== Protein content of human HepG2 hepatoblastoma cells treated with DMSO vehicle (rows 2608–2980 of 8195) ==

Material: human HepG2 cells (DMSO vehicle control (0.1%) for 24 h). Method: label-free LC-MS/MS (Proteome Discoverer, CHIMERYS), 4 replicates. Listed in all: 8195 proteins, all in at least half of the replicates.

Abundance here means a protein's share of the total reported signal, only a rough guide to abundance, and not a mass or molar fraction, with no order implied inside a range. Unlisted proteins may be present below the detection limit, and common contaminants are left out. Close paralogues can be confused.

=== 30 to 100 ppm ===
- sn-1-specific diacylglycerol lipase ABHD11 (ABHD11)
- Phosphatidylserine lipase ABHD16A (ABHD16A)
- Actin-binding LIM protein 1 (ABLIM1)
- Peroxisomal acyl-coenzyme A oxidase 3 (ACOX3)
- Alpha-centractin (ACTR1A)
- Disintegrin and metalloproteinase domain-containing protein 9 (ADAM9)
- Adhesion G-protein coupled receptor G6 (ADGRG6)
- ADP-dependent glucokinase (ADPGK)
- AF4/FMR2 family member 4 (AFF4)
- 1-acyl-sn-glycerol-3-phosphate acyltransferase epsilon (AGPAT5)
- A-kinase anchor protein 17A (AKAP17A)
- A-kinase anchor protein 8 (AKAP8)
- A-kinase anchor protein 8-like (AKAP8L)
- Aldo-keto reductase family 1 member C2 (AKR1C2)
- Cytosolic 10-formyltetrahydrofolate dehydrogenase (ALDH1L1)
- GDP-Man:Man(3)GlcNAc(2)-PP-Dol alpha-1,2-mannosyltransferase (ALG11)
- Aminomethyltransferase, mitochondrial (AMT)
- Anaphase-promoting complex subunit 5 (ANAPC5)
- Ankyrin repeat and LEM domain-containing protein 2 (ANKLE2)
- Annexin A11 (ANXA11)
- Annexin A3 (ANXA3)
- AP-3 complex subunit sigma-1 (AP3S1)
- ADP-ribosylation factor 5 (ARF5)
- ADP-ribosylation factor GTPase-activating protein 2 (ARFGAP2)
- Damage-control phosphatase ARMT1 (ARMT1)
- Beta-arrestin-2 (ARRB2)
- Acid ceramidase (ASAH1)
- Argininosuccinate synthase (ASS1)
- Plasma membrane calcium-transporting ATPase 4 (ATP2B4)
- Calcium-transporting ATPase type 2C member 1 (ATP2C1)
- V-type proton ATPase subunit S1 (ATP6AP1)
- V-type proton ATPase subunit H (ATP6V1H)
- ATP synthase mitochondrial F1 complex assembly factor 2 (ATPAF2)
- Ubiquitin carboxyl-terminal hydrolase BAP1 (BAP1)
- 2-oxoisovalerate dehydrogenase subunit beta, mitochondrial (BCKDHB)
- Branched-chain alpha-ketoacid dehydrogenase kinase (BCKDK)
- Transcription factor BTF3 homolog 4 (BTF3L4)
- BUD13 homolog (BUD13)
- Protein BUD31 homolog (BUD31)
- Uncharacterized protein C11orf98 (C11orf98)
- Soluble calcium-activated nucleotidase 1 (CANT1)
- Adenylyl cyclase-associated protein 2 (CAP2)
- Calcium-regulated heat-stable protein 1 (CARHSP1)
- Caspase-3 (CASP3)
- Cystathionine beta-synthase (CBS)
- Chromobox protein homolog 8 (CBX8)
- Coiled-coil domain-containing protein 134 (CCDC134)
- Thyroid transcription factor 1-associated protein 26 (CCDC59)
- Coiled-coil domain-containing protein 93 (CCDC93)
- HLA class II histocompatibility antigen gamma chain (CD74)
- Cell division cycle protein 16 homolog (CDC16)
- Centromere protein C (CENPC)
- Cingulin-like protein 1 (CGNL1)
- MICOS complex subunit MIC25 (CHCHD6)
- Charged multivesicular body protein 6 (CHMP6)
- Carbohydrate sulfotransferase 13 (CHST13)
- Citron Rho-interacting kinase (CIT)
- N-acylneuraminate cytidylyltransferase (CMAS)
- Metal transporter CNNM3 (CNNM3)
- CCR4-NOT transcription complex subunit 9 (CNOT9)
- Contactin-associated protein 1 (CNTNAP1)
- Cytochrome c oxidase assembly factor 6 homolog (COA6)
- Coronin-2A (CORO2A)
- Coactosin-like protein (COTL1)
- Cytochrome c oxidase subunit 6B1 (COX6B1)
- Copine-3 (CPNE3)
- Cleavage and polyadenylation specificity factor subunit 4 (CPSF4)
- Lambda-crystallin homolog (CRYL1)
- Tyrosine-protein kinase CSK (CSK)
- C-terminal-binding protein 1 (CTBP1)
- Spliceosome-associated protein CWC27 homolog (CWC27)
- NADH-cytochrome b5 reductase 1 (CYB5R1)
- Cytoplasmic FMR1-interacting protein 2 (CYFIP2)
- Cytochrome P450 3A7 (CYP3A7)
- Disheveled-associated activator of morphogenesis 1 (DAAM1)
- Disabled homolog 2 (DAB2)
- Drebrin-like protein (DBNL)
- DDB1- and CUL4-associated factor 11 (DCAF11)
- Probable ATP-dependent RNA helicase DDX20 (DDX20)
- ATP-dependent RNA helicase DDX3Y (DDX3Y)
- Deoxyribose-phosphate aldolase (DERA)
- DIS3-like exonuclease 2 (DIS3L2)
- DnaJ homolog subfamily C member 2 (DNAJC2)
- DNA (cytosine-5)-methyltransferase 3A (DNMT3A)
- Dedicator of cytokinesis protein 9 (DOCK9)
- Dolichol-phosphate mannosyltransferase subunit 3 (DPM3)
- Developmentally-regulated GTP-binding protein 2 (DRG2)
- RNA/RNP complex-1-interacting phosphatase (DUSP11)
- Dual specificity protein phosphatase 3 (DUSP3)
- 3-beta-hydroxysteroid-Delta(8),Delta(7)-isomerase (EBP)
- Enhancer of mRNA-decapping protein 3 (EDC3)
- EF-hand domain-containing protein D2 (EFHD2)
- Translation initiation factor eIF2B subunit epsilon (EIF2B5)
- Elongin-A (ELOA)
- ER membrane protein complex subunit 4 (EMC4)
- Endonuclease domain-containing 1 protein (ENDOD1)
- E1A-binding protein p400 (EP400)
- Band 4.1-like protein 1 (EPB41L1)
- Erbin (ERBIN)
- General transcription and DNA repair factor IIH helicase subunit XPD (ERCC2)
- Ergosterol biosynthetic protein 28 homolog (ERG28)
- Endoplasmic reticulum-Golgi intermediate compartment protein 3 (ERGIC3)
- Enhancer of rudimentary homolog (ERH)
- Exocyst complex component 5 (EXOC5)
- Exocyst complex component 7 (EXOC7)
- Exosome complex component RRP46 (EXOSC5)
- FAS-associated factor 1 (FAF1)
- Protein FAM98A (FAM98A)
- FERM, ARHGEF and pleckstrin domain-containing protein 2 (FARP2)
- Phenylalanine--tRNA ligase, mitochondrial (FARS2)
- Tyrosine-protein kinase Fer (FER)
- Fibroblast growth factor receptor 4 (FGFR4)
- Acyl-coenzyme A diphosphatase FITM2 (FITM2)
- FK506-binding protein 15 (FKBP15)
- Focadhesin (FOCAD)
- N-acetylgalactosamine kinase (GALK2)
- Guanidinoacetate N-methyltransferase (GAMT)
- 2-amino-3-ketobutyrate coenzyme A ligase, mitochondrial (GCAT)
- Rab GDP dissociation inhibitor alpha (GDI1)
- Ribosome-releasing factor 2, mitochondrial (GFM2)
- Gamma-glutamylcyclotransferase (GGCT)
- Glutamine synthetase (GLUL)
- Ganglioside GM2 activator (GM2A)
- Mannose-1-phosphate guanylyltransferase catalytic subunit beta (GMPPB)
- G patch domain-containing protein 4 (GPATCH4)
- Glycerol-3-phosphate dehydrogenase [NAD(+)], cytoplasmic (GPD1)
- Gasdermin-E (GSDME)
- Transcription initiation factor IIB (GTF2B)
- General transcription factor IIF subunit 2 (GTF2F2)
- General transcription factor 3C polypeptide 2 (GTF3C2)
- Histone H1.2 (H1-2)
- Histidine--tRNA ligase, mitochondrial (HARS2)
- Protein HEXIM1 (HEXIM1)
- High mobility group protein B3 (HMGB3)
- HCLS1-binding protein 3 (HS1BP3)
- Heat shock 70 kDa protein 14 (HSPA14)
- Interleukin-1 receptor accessory protein (IL1RAP)
- Inosine-5'-monophosphate dehydrogenase 1 (IMPDH1)
- Integrator complex subunit 13 (INTS13)
- Integrator complex subunit 2 (INTS2)
- Integrator complex subunit 7 (INTS7)
- Interferon regulatory factor 2-binding protein 2 (IRF2BP2)
- Iron-sulfur cluster assembly enzyme ISCU (ISCU)
- Isochorismatase domain-containing protein 2 (ISOC2)
- E3 ubiquitin-protein ligase Itchy homolog (ITCH)
- Integral membrane protein 2B (ITM2B)
- Protein jagunal homolog 1 (JAGN1)
- Dyslexia-associated protein KIAA0319-like protein (KIAA0319L)
- Kinesin-like protein KIF20A (KIF20A)
- DNA/RNA-binding protein KIN17 (KIN)
- Beta-klotho (KLB)
- Histone-lysine N-methyltransferase 2A (KMT2A)
- Kinetochore-associated protein 1 (KNTC1)
- Importin subunit alpha-3 (KPNA4)
- Kynurenine--oxoglutarate transaminase 3 (KYAT3)
- Kynureninase (KYNU)
- LanC-like protein 2 (LANCL2)
- Legumain (LGMN)
- LIM and senescent cell antigen-like-containing domain protein 1 (LIMS1)
- Lysophosphatidylcholine acyltransferase 2 (LPCAT2)
- Volume-regulated anion channel subunit LRRC8A (LRRC8A)
- Leucine-rich repeat flightless-interacting protein 1 (LRRFIP1)
- Leucine-rich repeat and WD repeat-containing protein 1 (LRWD1)
- Protein LSM14 homolog B (LSM14B)
- Microtubule-associated protein 1B (MAP1B)
- Dual specificity mitogen-activated protein kinase kinase 3 (MAP2K3)
- Mitogen-activated protein kinase 3 (MAPK3)
- MARCKS-related protein (MARCKSL1)
- Matrilin-3 (MATN3)
- Mini-chromosome maintenance complex-binding protein (MCMBP)
- Calcium uniporter protein, mitochondrial (MCU)
- Mediator of RNA polymerase II transcription subunit 14 (MED14)
- Mediator of RNA polymerase II transcription subunit 23 (MED23)
- 7SK snRNA methylphosphate capping enzyme (MEPCE)
- Hepatocyte growth factor receptor (MET)
- Mitochondrial fission factor (MFF)
- MAX gene-associated protein (MGA)
- Alpha-1,6-mannosyl-glycoprotein 2-beta-N-acetylglucosaminyltransferase (MGAT2)
- Matrix metalloproteinase-15 (MMP15)
- DNA-3-methyladenine glycosylase (MPG)
- Large ribosomal subunit protein uL10m (MRPL10)
- Large ribosomal subunit protein mL55 (MRPL55)
- Large ribosomal subunit protein mL66 (MRPS18A)
- Small ribosomal subunit protein mS33 (MRPS33)
- Metastasis-associated protein MTA3 (MTA3)
- 5-formyltetrahydrofolate cyclo-ligase (MTHFS)
- E3 ubiquitin-protein ligase MYCBP2 (MYCBP2)
- Unconventional myosin-Ie (MYO1E)
- Unconventional myosin-VI (MYO6)
- Myogenesis-regulating glycosidase (MYORG)
- N-alpha-acetyltransferase 25, NatB auxiliary subunit (NAA25)
- Condensin complex subunit 3 (NCAPG)
- Condensin complex subunit 2 (NCAPH)
- Nucleoporin NDC1 (NDC1)
- Protein NDRG1 (NDRG1)
- NADH dehydrogenase [ubiquinone] 1 alpha subcomplex subunit 3 (NDUFA3)
- NADH dehydrogenase [ubiquinone] 1 alpha subcomplex assembly factor 3 (NDUFAF3)
- NADH dehydrogenase [ubiquinone] 1 beta subcomplex subunit 6 (NDUFB6)
- NADH dehydrogenase [ubiquinone] 1 beta subcomplex subunit 7 (NDUFB7)
- Negative elongation factor B (NELFB)
- Negative elongation factor C/D (NELFCD)
- Ribosome quality control complex subunit NEMF (NEMF)
- Nuclear factor NF-kappa-B p105 subunit (NFKB1)
- NFU1 iron-sulfur cluster scaffold homolog, mitochondrial (NFU1)
- NHL repeat-containing protein 2 (NHLRC2)
- 60S ribosome subunit biogenesis protein NIP7 homolog (NIP7)
- NK-tumor recognition protein (NKTR)
- Nicotinamide/nicotinic acid mononucleotide adenylyltransferase 1 (NMNAT1)
- RNA-binding protein NOB1 (NOB1)
- Nucleolar protein 8 (NOL8)
- Histone-lysine N-methyltransferase NSD2 (NSD2)
- Cancer-related nucleoside-triphosphatase (NTPCR)
- Tudor-interacting repair regulator protein (NUDT16L1)
- Protein numb homolog (NUMB)
- Nuclear valosin-containing protein-like (NVL)
- Obscurin-like protein 1 (OBSL1)
- Occludin (OCLN)
- Origin recognition complex subunit 2 (ORC2)
- Oxysterol-binding protein-related protein 9 (OSBPL9)
- 3-oxoacyl-[acyl-carrier-protein] synthase, mitochondrial (OXSM)
- Endoplasmic reticulum protein SC65 (P3H4)
- Platelet-activating factor acetylhydrolase IB subunit alpha1 (PAFAH1B3)
- Partitioning defective 3 homolog (PARD3)
- Alpha-parvin (PARVA)
- PAX3- and PAX7-binding protein 1 (PAXBP1)
- Pterin-4-alpha-carbinolamine dehydratase (PCBD1)
- Programmed cell death protein 10 (PDCD10)
- Programmed cell death protein 6 (PDCD6)
- [Pyruvate dehydrogenase (acetyl-transferring)] kinase isozyme 1, mitochondrial (PDK1)
- Peroxisomal membrane protein 11B (PEX11B)
- Prefoldin subunit 2 (PFDN2)
- Gastricsin (PGC)
- Glycerol-3-phosphate phosphatase (PGP)
- Polyhomeotic-like protein 2 (PHC2)
- Phosphatidylinositol 4-kinase type 2-alpha (PI4K2A)
- Phosphatidylinositol 4-phosphate 3-kinase C2 domain-containing subunit alpha (PIK3C2A)
- 5'-3' exonuclease PLD3 (PLD3)
- Plasmolipin (PLLP)
- Phospholipid phosphatase 3 (PLPP3)
- Protein O-glucosyltransferase 1 (POGLUT1)
- Pogo transposable element with ZNF domain (POGZ)
- DNA-directed RNA polymerase II subunit RPB7 (POLR2G)
- DNA-directed RNA polymerase III subunit RPC2 (POLR3B)
- Ribonucleases P/MRP protein subunit POP1 (POP1)
- Suppressor of SWI4 1 homolog (PPAN)
- Liprin-alpha-1 (PPFIA1)
- Peptidyl-prolyl cis-trans isomerase E (PPIE)
- Peptidyl-prolyl cis-trans isomerase-like 3 (PPIL3)
- Protoporphyrinogen oxidase (PPOX)
- Serine/threonine-protein phosphatase PP1-beta catalytic subunit (PPP1CB)
- Serine/threonine-protein phosphatase 1 regulatory subunit 10 (PPP1R10)
- Neurabin-1 (PPP1R9A)
- Neurabin-2 (PPP1R9B)
- Protein phosphatase 3 catalytic subunit alpha (PPP3CA)
- Serine/threonine-protein phosphatase 4 catalytic subunit (PPP4C)
- Serine/threonine-protein phosphatase 4 regulatory subunit 1 (PPP4R1)
- Serine/threonine-protein phosphatase 4 regulatory subunit 2 (PPP4R2)
- Serine/threonine-protein phosphatase 6 regulatory subunit 2 (PPP6R2)
- Protein kinase C alpha type (PRKCA)
- Hydroxyproline dehydrogenase (PRODH2)
- Vitamin K-dependent protein S (PROS1)
- Ribose-phosphate pyrophosphokinase 1 (PRPS1)
- Phosphoribosyl pyrophosphate synthase-associated protein 1 (PRPSAP1)
- Proteasome subunit beta type-7 (PSMB7)
- Pentatricopeptide repeat-containing protein 1, mitochondrial (PTCD1)
- Prostaglandin reductase 3 (PTGR3)
- Tyrosine-protein phosphatase non-receptor type 11 (PTPN11)
- Tyrosine-protein phosphatase non-receptor type 23 (PTPN23)
- Pituitary tumor-transforming gene 1 protein-interacting protein (PTTG1IP)
- Glutaminyl-peptide cyclotransferase-like protein (QPCTL)
- Glutamyl-tRNA(Gln) amidotransferase subunit A, mitochondrial (QRSL1)
- Queuine tRNA-ribosyltransferase accessory subunit 2 (QTRT2)
- Ras-related protein Rab-11A (RAB11A)
- Ras-related protein Rab-17 (RAB17)
- Ras-related protein Rab-35 (RAB35)
- Ras-related protein Rab-8A (RAB8A)
- Rab GTPase-activating protein 1 (RABGAP1)
- Ral GTPase-activating protein subunit beta (RALGAPB)
- Ras-related protein Rap-1A (RAP1A)
- Probable RNA-binding protein 19 (RBM19)
- Pre-mRNA-splicing factor RBM22 (RBM22)
- RNA-binding protein 27 (RBM27)
- RNA-binding protein 3 (RBM3)
- Reticulocalbin-1 (RCN1)
- Retinol dehydrogenase 14 (RDH14)
- Oligoribonuclease, mitochondrial (REXO2)
- Man(5)GlcNAc(2)-PP-dolichol translocation protein RFT1 (RFT1)
- Ribosomal oxygenase 1 (RIOX1)
- Replication protein A 14 kDa subunit (RPA3)
- RNA polymerase II-associated protein 3 (RPAP3)
- Ribonucleoside-diphosphate reductase subunit M2 (RRM2)
- RNA polymerase-associated protein RTF1 homolog (RTF1)
- RUN and FYVE domain-containing protein 1 (RUFY1)
- Small COPII coat GTPase SAR1B (SAR1B)
- Protein SCO2 homolog, mitochondrial (SCO2)
- Retinoid-inducible serine carboxypeptidase (SCPEP1)
- N-terminal kinase-like protein (SCYL1)
- Stromal cell-derived factor 2-like protein 1 (SDF2L1)
- Signal peptidase complex catalytic subunit SEC11C (SEC11C)
- Semaphorin-3B (SEMA3B)
- Plasma serine protease inhibitor (SERPINA5)
- Endophilin-A2 (SH3GL1)
- NAD-dependent protein deacylase sirtuin-5, mitochondrial (SIRT5)
- Superkiller complex protein 3 (SKIC3)
- Solute carrier family 12 member 7 (SLC12A7)
- Mitochondrial thiamine pyrophosphate carrier (SLC25A19)
- Acetyl-coenzyme A transporter 1 (SLC33A1)
- Glucose-6-phosphate exchanger SLC37A4 (SLC37A4)
- Zinc transporter ZIP4 (SLC39A4)
- Ribosome biogenesis protein SLX9 homolog (SLX9)
- Serine/threonine-protein kinase SMG1 (SMG1)
- Sorting nexin-4 (SNX4)
- Signal recognition particle 19 kDa protein (SRP19)
- Cohesin subunit SA-1 (STAG1)
- Signal transducing adapter molecule 1 (STAM)
- Metalloreductase STEAP3 (STEAP3)
- STE20/SPS1-related proline-alanine-rich protein kinase (STK39)
- Serine/threonine-protein kinase 4 (STK4)
- Syntaxin-7 (STX7)
- Synaptojanin-2-binding protein (SYNJ2BP)
- E3 ubiquitin-protein ligase synoviolin (SYVN1)
- Transcription initiation factor TFIID subunit 6 (TAF6)
- Antigen peptide transporter 2 (TAP2)
- Tapasin (TAPBP)
- TBC1 domain family member 23 (TBC1D23)
- TBC1 domain family member 5 (TBC1D5)
- Tubulin-specific chaperone D (TBCD)
- Telomere length regulation protein TEL2 homolog (TELO2)
- Testin (TES)
- Mitochondrial import inner membrane translocase subunit Tim17-B (TIMM17B)
- Mitochondrial import inner membrane translocase subunit Tim21 (TIMM21)
- Complex I assembly factor TIMMDC1, mitochondrial (TIMMDC1)
- Transmembrane emp24 domain-containing protein 3 (TMED3)
- Transmembrane protein 126A (TMEM126A)
- Transmembrane protein 87A (TMEM87A)
- Target of Myb1 membrane trafficking protein (TOM1)
- Torsin-1A (TOR1A)
- tRNA (guanine(26)-N(2))-dimethyltransferase (TRMT1)
- Pseudouridylate synthase TRUB1 (TRUB1)
- Tumor susceptibility gene 101 protein (TSG101)
- Tetraspanin-14 (TSPAN14)
- Tetratricopeptide repeat protein 19, mitochondrial (TTC19)
- Thioredoxin reductase 2, mitochondrial (TXNRD2)
- Thymidylate synthase (TYMS)
- UDP-N-acetylhexosamine pyrophosphorylase (UAP1)
- Ubiquitin-associated domain-containing protein 2 (UBAC2)
- Ubiquitin-conjugating enzyme E2 G2 (UBE2G2)
- UBX domain-containing protein 7 (UBXN7)
- UDP-glucuronosyltransferase 2B7 (UGT2B7)
- Uracil-DNA glycosylase (UNG)
- Ubiquinol-cytochrome c reductase complex assembly factor 1 (UQCC1)
- Ubiquinol-cytochrome c reductase complex assembly factor 2 (UQCC2)
- Cytochrome b-c1 complex subunit 8 (UQCRQ)
- Ubiquitin carboxyl-terminal hydrolase 15 (USP15)
- UDP-glucuronic acid decarboxylase 1 (UXS1)
- Vasodilator-stimulated phosphoprotein (VASP)
- Prefoldin subunit 3 (VBP1)
- Vacuole membrane protein 1 (VMP1)
- Vacuolar protein sorting-associated protein 4A (VPS4A)
- WW domain-binding protein 11 (WBP11)
- WD repeat-containing protein 74 (WDR74)
- Xaa-Pro aminopeptidase 1 (XPNPEP1)
- Exportin-4 (XPO4)
- DNA repair protein XRCC1 (XRCC1)
- Xylulose kinase (XYLB)
- YTH domain-containing protein 1 (YTHDC1)
- Transcriptional repressor protein YY1 (YY1)
- Zinc finger CCCH domain-containing protein 13 (ZC3H13)
- Zinc finger C3HC-type protein 1 (ZC3HC1)
- Zinc finger protein-like 1 (ZFPL1)
- Zinc finger CCCH-type with G patch domain-containing protein (ZGPAT)
- BUB3-interacting and GLEBS motif-containing protein ZNF207 (ZNF207)
- Zinc finger protein 687 (ZNF687)